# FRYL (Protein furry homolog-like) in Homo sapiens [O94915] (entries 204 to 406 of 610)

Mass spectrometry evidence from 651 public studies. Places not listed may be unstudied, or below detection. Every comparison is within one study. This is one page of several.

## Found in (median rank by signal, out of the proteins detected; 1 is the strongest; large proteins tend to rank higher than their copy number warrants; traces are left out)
  bronchoalveolar lavage fluid | rank 2200 of 4600 (1 study)
  KG-1a cells | rank 2500 of 6000 (1 study)
  astrocytes (Homo sapiens with Human immunodeficiency virus 1 with Severe acute respiratory syndrome coronavirus 2) | rank 2400 of 5600 (1 study)
  astrocytes | rank 2400 of 5600 (1 study)
  MRC-5 cells | rank 1900 of 3500 (1 study)
  ES-2 cells | rank 2300 of 4800 (1 study)
  THP-1 cells | rank 2500 of 6100 (10 studies, middle half 1900 to 3300)
  platelets | rank 1900 of 3500 (4 studies, 1700 to 2100)
  92-1 cells | rank 1800 of 2900 (1 study)
  DKFZ-BT66 cells | rank 2500 of 5700 (1 study)
  WaGa cells (Homo sapiens with Merkel cell polyomavirus) | rank 2100 of 4200 (1 study)
  AML blasts | rank 2500 of 5800 (2 studies, 2400 to 2600)
  SIG-M5 cells | rank 2500 of 5800 (1 study)
  T24 cells | rank 2900 of 7700 (2 studies, 1900 to 4000)
  astrocytes (Homo sapiens with Severe acute respiratory syndrome coronavirus 2) | rank 2500 of 5600 (1 study)
  vertebra bone marrow | rank 2400 of 5400 (1 study)
  colorectal cancer organoids | rank 2600 of 6300 (2 studies, 1900 to 3400)
  HMC3 cells | rank 3000 of 8100 (2 studies, 2300 to 3700)
  colon mucosa | rank 2300 of 4600 (2 studies, 2200 to 2300)
  PC-3 cells | rank 2900 of 7500 (5 studies, 2400 to 4700)
  A673 cells | rank 2600 of 5900 (2 studies, 2400 to 2800)
  lung | rank 3300 of 9800 (2 studies, 3200 to 3500)
  UMRC-2 cells | rank 1700 of 2400 (1 study)
  mammary xenograft tumor (Homo sapiens with Mus musculus) | rank 3000 of 8100 (1 study)
  PSN1 cells | rank 3200 of 8900 (1 study)
  SCC13 cells | rank 2200 of 4400 (1 study)
  MCF-7 cells | rank 2800 of 6900 (15 studies, middle half 2300 to 3600)
  MFM223 and MDA-MB-231 cells | rank 2900 of 6900 (1 study)
  Flp-In T-REx 293 cells | rank 3100 of 8300 (1 study)
  medulloblastoma tumor | rank 3100 of 8300 (1 study)
  HFF-1 cells | rank 2900 of 7200 (2 studies, 1500 to 4400)
  UT-7 cells | rank 2700 of 5900 (1 study)
  brain | rank 2600 of 5700 (2 studies, 2000 to 3200)
  MEG-01 cells | rank 3000 of 7300 (2 studies, 2300 to 3700)
  RPE1 cells | rank 2500 of 5100 (2 studies, 2200 to 2700)
  NCI-H292 cells | rank 2700 of 6000 (1 study)
  OV81.2 cells | rank 3000 of 7200 (1 study)
  HLE-B3 cells | rank 2400 of 4600 (1 study)
  gingival fibroblasts (Homo sapiens with Human alphaherpesvirus 1) | rank 2500 of 5200 (1 study)
  neutrophils | rank 2300 of 4100 (2 studies, 1600 to 2900)
  limbal epithelial stem cells | rank 2300 of 4100 (1 study)
  ERα-CALUX cells | rank 2400 of 4700 (1 study)
  pelvis | rank 2600 of 5400 (1 study)
  COR-L24 cells | rank 3300 of 8500 (1 study)
  CaOV3 cells | rank 2500 of 5000 (1 study)
  fibroblasts | rank 3000 of 7000 (4 studies, 1500 to 3700)
  HAP1 cells | rank 3000 of 7100 (9 studies, middle half 2600 to 4000)
  MKL-1 cells (Homo sapiens with Merkel cell polyomavirus) | rank 2200 of 3900 (1 study)
  HaCaT cells (Homo sapiens with Human alphaherpesvirus 1) | rank 2900 of 6600 (1 study)
  enteroids | rank 2900 of 6300 (1 study)
  LX-2 cells | rank 3100 of 7300 (2 studies, 2600 to 3600)
  macrophages | rank 2200 of 3900 (1 study)
  A549-ACE2 cells | rank 2900 of 6300 (1 study)
  LS1034 cells | rank 3200 of 7900 (1 study)
  A549-ACE2 cells (Homo sapiens with Severe acute respiratory syndrome coronavirus 2) | rank 2900 of 6300 (1 study)
  UPMD2 cells | rank 2000 of 3200 (1 study)
  CD4+ T cells | rank 3200 of 7700 (2 studies, 1500 to 4900)
  K562 cells | rank 3100 of 7000 (15 studies, middle half 2400 to 3800)
  pelvis bone marrow | rank 2700 of 5500 (1 study)
  bone marrow stromal stem cells | rank 2200 of 3700 (1 study)
  embryonic stem cells | rank 3300 of 8000 (4 studies, 2300 to 3600)
  LNCaP AI cells | rank 3000 of 6700 (1 study)
  NCI-H23 cells | rank 2900 of 6100 (2 studies, 2400 to 3300)
  IGROV1 cells | rank 2700 of 5200 (1 study)
  pancreatic stellate cells | rank 2400 of 4200 (1 study)
  iPSC-derived endothelial cells | rank 3100 of 6700 (1 study)
  monocyte-derived mature dendritic cells (Homo sapiens with Human alphaherpesvirus 1) | rank 2300 of 3900 (1 study)
  peripheral blood leukemia cells | rank 2800 of 5600 (3 studies, 2700 to 3500)
  LGG275 astrocytoma cells | rank 2700 of 5300 (1 study)
  BLM cells | rank 3300 of 7700 (1 study)
  A549 cells (Homo sapiens with Influenza A virus) | rank 3500 of 8600 (3 studies, 2400 to 5400)
  SCC61 cells | rank 2200 of 3300 (1 study)
  SKOV3-IP1 cells | rank 3000 of 6300 (1 study)
  NCI-H838 cells | rank 2100 of 3100 (1 study)
  Merkel cell carcinoma xenograft tumor (Homo sapiens with Mus musculus) | rank 3900 of 11000 (1 study)
  TT cells | rank 3400 of 8100 (1 study)
  skull bone marrow | rank 2500 of 4300 (1 study)
  OE33 cells | rank 2800 of 5500 (1 study)
  Ewing sarcoma xenograft tumors (Homo sapiens with Mus musculus) | rank 2900 of 5600 (1 study)
  trophectoderm-like cells | rank 3600 of 8600 (1 study)
  monocyte-derived mature dendritic cells | rank 2400 of 3900 (1 study)
  blood | rank 2300 of 3400 (1 study)
  valve interstitial cells | rank 3400 of 7600 (1 study)
  Purkinje cells | rank 2300 of 3400 (1 study)
  EA.hy926 cells | rank 3500 of 7900 (2 studies, 3200 to 3800)
  OCI-AML3 cells | rank 2600 of 4300 (3 studies, 2300 to 2800)
  skull | rank 2500 of 4200 (2 studies, 1900 to 3200)
  K029A cells | rank 3200 of 6600 (1 study)
  JeKo-1 cells | rank 2900 of 5500 (1 study)
  retinal pigment epithelium | rank 3300 of 7100 (1 study)
  A2780 cells | rank 3400 of 7300 (3 studies, 3300 to 3600)
  MM.1S cells | rank 3100 of 6400 (6 studies, 730 to 4000)
  SK-MEL-2 cells | rank 3200 of 6600 (1 study)
  KM12L4a cells | rank 3000 of 5600 (1 study)
  SEM cells | rank 3500 of 8100 (1 study)
  VCaP cells | rank 3300 of 7100 (1 study)
  heart left ventricle | rank 3300 of 6800 (2 studies, 2600 to 3900)
  left ventricle | rank 2900 of 5500 (2 studies, 1800 to 4000)
  intestinal organoid monolayers (Homo sapiens with microbial community) | rank 3200 of 6300 (1 study)
  mature monocyte-derived dendritic cells (Homo sapiens with human herpesvirus 2) | rank 2500 of 3800 (1 study)
  vertebra | rank 3000 of 5700 (1 study)
  Caco-2 cells (Homo sapiens with Severe acute respiratory syndrome coronavirus 2) | rank 3200 of 6300 (2 studies, 1700 to 4600)
  substantia nigra | rank 2800 of 5000 (2 studies, 2400 to 3200)
  transplanted colon organoids | rank 2700 of 4700 (1 study)
  MV4-11 cells | rank 3300 of 7000 (4 studies, 2000 to 3500)
  SU.86.86 cells | rank 3500 of 7900 (1 study)
  foreskin fibroblasts | rank 3400 of 7200 (1 study)
  lentoid bodies | rank 3700 of 8700 (1 study)
  HPAF-II cells | rank 2800 of 4900 (1 study)
  A549 cells | rank 3500 of 7700 (12 studies, middle half 2800 to 4400)
  medulloblastoma | rank 3500 of 7700 (2 studies, 3100 to 3900)
  NCI-H660 cells | rank 3900 of 9500 (1 study)
  mature monocyte-derived dendritic cells | rank 2500 of 3800 (1 study)
  BT-474 cells | rank 3000 of 5600 (3 studies, 1400 to 5200)
  HT-29 cells | rank 3700 of 8300 (4 studies, 3300 to 4000)
  stem cell-derived cerebral organoids | rank 3000 of 5600 (1 study)
  NCI-H1975 cells | rank 3000 of 5500 (2 studies, 2100 to 3900)
  monocyte-derived mature dendritic cells (Homo sapiens with Human alphaherpesvirus 2) | rank 2500 of 3900 (1 study)
  RS4;11 cells | rank 3100 of 5800 (1 study)
  monocyte-derived macrophages | rank 3100 of 5800 (2 studies, 2500 to 3700)
  fibroblasts (Homo sapiens with Human betaherpesvirus 5) | rank 3400 of 6900 (1 study)
  RCC4 cells | rank 3200 of 6300 (1 study)
  A549 cells (Homo sapiens with Influenza B virus) | rank 3000 of 5300 (1 study)
  H4 cells | rank 2900 of 5100 (1 study)
  A1847 cells | rank 2700 of 4400 (1 study)
  HPNE cells | rank 2900 of 4900 (1 study)
  pancreatic tumor | rank 3700 of 8200 (2 studies, 3200 to 4200)
  A375R cells | rank 3100 of 5600 (1 study)
  pancreatic duct-like organoids | rank 2900 of 5000 (2 studies, 2300 to 3500)
  AC16 cells | rank 3300 of 6500 (2 studies, 2600 to 4100)
  Calu-3 cells | rank 3600 of 7400 (2 studies, 2300 to 4800)
  DLD-1 cells | rank 3700 of 7800 (4 studies, 2700 to 4300)
  metastatic pancreatic ductal adenocarcinoma tumor | rank 3500 of 7000 (1 study)
  HEK293 cells | rank 3600 of 7700 (19 studies, middle half 3000 to 4400)
  NCI-H2030 cells | rank 3300 of 6200 (1 study)
  sperm | rank 3400 of 6800 (2 studies, 2600 to 4300)
  induced neurons | rank 3700 of 7600 (3 studies, 3000 to 4300)
  22Rv1 cells | rank 3300 of 6300 (4 studies, 2200 to 4400)
  skin fibroblasts | rank 3000 of 5100 (4 studies, 2300 to 5100)
  Hs 578T cells | rank 3200 of 5600 (2 studies, 2500 to 3800)
  KURAMOCHI cells | rank 3000 of 5100 (1 study)
  MNT-1 cells | rank 3200 of 5800 (2 studies, 2500 to 3900)
  JHOC-5 cells | rank 3500 of 6900 (2 studies, 2900 to 4200)
  proximal tubular epithelial cells | rank 3400 of 6400 (1 study)
  Mast97 cells | rank 4000 of 8700 (1 study)
  LNCaP cells | rank 3400 of 6300 (4 studies, 2700 to 3800)
  HepG2 cells | rank 3900 of 8000 (8 studies, middle half 3200 to 4500)
  SW620 cells | rank 3600 of 6800 (3 studies, 840 to 4200)
  tumor pericytes | rank 3200 of 5600 (1 study)
  HSMM-C3 cells | rank 2800 of 4100 (1 study)
  cerebral organoids | rank 3700 of 7200 (4 studies, 3200 to 4700)
  N/TERT-1 keratinocytes | rank 3600 of 6900 (1 study)
  colorectal tumor | rank 3900 of 8000 (2 studies, 3600 to 4200)
  coronary artery endothelial cells | rank 3100 of 4800 (1 study)
  MAST109 cells | rank 4100 of 8700 (1 study)
  iPSC-derived macrophages | rank 3800 of 7200 (2 studies, 3000 to 4500)
  cervical squamous cell carcinoma cells | rank 3500 of 6300 (1 study)
  Capan-2 cells | rank 3100 of 4900 (1 study)
  A549 cells (Homo sapiens with Human adenovirus C serotype 5) | rank 3300 of 5600 (1 study)
  SH-SY5Y cells | rank 4100 of 8400 (9 studies, middle half 3500 to 4500)
  pancreatic cancer cells | rank 3700 of 7000 (2 studies, 3300 to 4200)
  Ewing sarcoma cells | rank 3800 of 7300 (1 study)
  induced pluripotent stem cells | rank 3900 of 7800 (9 studies, middle half 3700 to 4700)
  DAOY cells | rank 3800 of 7000 (1 study)
  Burkitt lymphoma tumor | rank 3100 of 4900 (1 study)
  Huh7 cells (Homo sapiens with SARS coronavirus) | rank 3600 of 6500 (1 study)
  iPSC-derived myoblasts | rank 3400 of 5700 (1 study)
  SK-N-BE(2) cells | rank 3700 of 6800 (2 studies, 3200 to 4300)
  low-grade serous ovarian carcinoma cell lines | rank 3400 of 5500 (1 study)
  NIH:OVCAR-3 cells | rank 3200 of 4900 (1 study)
  bladder cancer cell lines | rank 3200 of 4900 (1 study)
  KG-1 cells | rank 3600 of 6000 (1 study)
  esophagus | rank 3500 of 5900 (2 studies, 3500 to 3600)
  pancreatic islets | rank 3800 of 6900 (1 study)
  embryoid bodies | rank 3900 of 7200 (1 study)
  LPS141 cells | rank 3800 of 6600 (1 study)
  midbrain organoids | rank 3700 of 6300 (1 study)
  KYSE-270 cells | rank 4200 of 8300 (1 study)
  iPSC-derived neurons | rank 4200 of 8100 (3 studies, 4100 to 5000)
  breast | rank 3800 of 6600 (2 studies, 3600 to 4000)
  pericytes | rank 3800 of 6500 (1 study)
  Panc-1 cells | rank 3800 of 6600 (5 studies, 1600 to 4200)
  dermal fibroblasts | rank 3800 of 6400 (3 studies, 3400 to 4100)
  BT40 cells | rank 3200 of 4600 (1 study)
  articular chondrocytes | rank 4000 of 7200 (1 study)
  craniopharyngioma | rank 3500 of 5300 (1 study)
  pancreatic neuroendocrine neoplasm | rank 4000 of 7000 (1 study)
  OVSAHO cells | rank 3400 of 5000 (1 study)
  SK-MEL-147 cells | rank 4300 of 8000 (1 study)
  QBI-293 cells | rank 4000 of 7000 (1 study)
  Huh7 cells | rank 4300 of 7600 (5 studies, 3800 to 4500)
  293T cells | rank 4300 of 7600 (1 study)
  293T cells (Homo sapiens with Severe acute respiratory syndrome coronavirus 2) | rank 4300 of 7600 (1 study)
  SW480 cells | rank 4400 of 7900 (5 studies, 2000 to 5900)
  HEK293T cells | rank 4200 of 7300 (17 studies, middle half 3400 to 4900)
  LM3 cells | rank 3600 of 5300 (1 study)
  CD4+ CAR-T cells | rank 3600 of 5100 (1 study)
  GP2d cells | rank 3900 of 6200 (1 study)
  liver metastasis | rank 4200 of 7000 (1 study)
  A549-hACE2 cells (Homo sapiens with Severe acute respiratory syndrome coronavirus 2) | rank 4100 of 6700 (1 study)
  pericytes (Homo sapiens with Human immunodeficiency virus 1 with Severe acute respiratory syndrome coronavirus 2) | rank 4100 of 6500 (1 study)
  SNU-387 cells | rank 4000 of 6300 (2 studies, 2800 to 5300)
  neural stem cells | rank 4700 of 8400 (2 studies, 4000 to 5300)